## PCBP2 (Poly(rC) binding protein 2) in Felis catus [A0A337SP10]

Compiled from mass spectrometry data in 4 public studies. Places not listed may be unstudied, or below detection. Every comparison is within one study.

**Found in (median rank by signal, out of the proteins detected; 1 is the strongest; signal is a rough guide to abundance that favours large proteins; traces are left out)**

• oocytes: #450 of 3200 (1 study)
• blood serum: #370 of 1600 (1 study)
• connective tissue: #510 of 1800 (1 study)
• skeletal muscle: #560 of 2100 (1 study)
• renal medulla: #990 of 2400 (1 study)
• renal cortex: #1100 of 2600 (1 study)